CNOT11 – CCR4-NOT transcription complex subunit 11, Gallus gallus

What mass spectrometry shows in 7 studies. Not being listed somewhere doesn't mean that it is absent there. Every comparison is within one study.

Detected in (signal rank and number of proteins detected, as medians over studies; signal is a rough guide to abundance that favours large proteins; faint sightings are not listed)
liver — no. 1000 of 5300 (1 study)
DT40 cells — no. 2300 of 5100 (2 studies, 1600 to 3100)
midbrain — no. 2700 of 5800 (1 study)
chondrogenic micromass culture — no. 3400 of 5900 (1 study)
brain — no. 3600 of 6300 (1 study)

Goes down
day 6 vs day 1 of chondrogenic culture [chondrogenic micromass cultures from chicken embryonic limb bud chondroprogenitor cells]: 2.5x (n=3)

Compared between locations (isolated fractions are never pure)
migrasomes (trypsin) vs cell body [Gallus gallus embryo cells]: 1.4x lower (n=2)